## Staphylococcus aureus rplK (Large ribosomal subunit protein uL11)

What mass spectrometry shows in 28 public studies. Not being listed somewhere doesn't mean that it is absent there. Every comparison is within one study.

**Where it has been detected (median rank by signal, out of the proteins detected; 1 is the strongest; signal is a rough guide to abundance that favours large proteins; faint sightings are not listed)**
cultured cells: #96 of 1300 (22 studies, middle half 40 to 130)

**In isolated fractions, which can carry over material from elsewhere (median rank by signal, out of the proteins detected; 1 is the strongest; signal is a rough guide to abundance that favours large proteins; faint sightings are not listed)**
cultured cells, cytoplasm: #66 of 730 (1 study)
cultured cells, culture medium: #76 of 550 (4 studies, 40 to 91)
cultured cells, cell surface: #79 of 560 (3 studies, 57 to 85)

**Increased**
Staphylococcus aureus USA300 JE2 strains grown in Mueller-Hinton broth | monensin-resistant mutant 2 vs susceptible parent strain | 1.4x (n=2)
Staphylococcus aureus USA300 JE2 strains grown in Mueller-Hinton broth | monensin-resistant mutant 4 vs susceptible parent strain | 1.5x (n=2)

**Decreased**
ciprofloxacin-resistant Staphylococcus aureus (strain NCTC 8325 background) | A549 cell infection environment vs TSB medium | 2.7x (n=3)
ciprofloxacin-sensitive Staphylococcus aureus (strain NCTC 8325 background) | A549 cell infection environment vs TSB medium | 1.9x (n=3)
secreted proteins from Staphylococcus aureus USA300 LAC cultures grown in TSB | 6 h vs 3 h of growth | 1.5x (n=4)
secreted proteins from Staphylococcus aureus USA300 LAC cultures grown in TSB | 16 h vs 3 h of growth | 2.1x (n=4)
Staphylococcus aureus USA300 JE2 cultures in BHI broth | cefazolin (16 µg/mL) vs untreated | 2.4x (n=3)
Staphylococcus aureus JE2 (MRSA) cultures grown on agar | growth on bovine serum vs growth on BHI | 3.1x (n=5)
Staphylococcus aureus JE2 (MRSA) cultures grown on agar | growth in milk vs growth on BHI | 5.8x (n=5)
Staphylococcus aureus JE2 (MRSA) cultures grown on agar | growth in milk vs growth on bovine serum | 1.7x (n=5)

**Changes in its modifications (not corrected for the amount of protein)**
T131 phosphorylation (P0A0F4): Staphylococcus aureus cultures exposed to acidic DMEM | stp deletion vs wild type | 3x higher (n=4)
T70 phosphorylation (P0A0F4): Staphylococcus aureus NCTC 8325 cells | acidic pH 5.5 vs pH 7.4, wild type | 1.8x lower (n=4)